**LOC106598792 (Alpha-2-HS-glycoprotein-like) in Salmo salar**

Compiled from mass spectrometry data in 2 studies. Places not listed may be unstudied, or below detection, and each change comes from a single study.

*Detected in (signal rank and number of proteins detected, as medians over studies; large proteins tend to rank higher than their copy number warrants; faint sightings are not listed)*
* foodcrust | no. 120 of 190 (1 study)
* pituitary gland | no. 1000 of 9400 (1 study)
* telencephalon | no. 2300 of 9700 (1 study)
* medulla oblongata | no. 2600 of 9100 (1 study)
* optic tectum | no. 2800 of 9400 (1 study)
* cerebellum | no. 3100 of 9300 (1 study)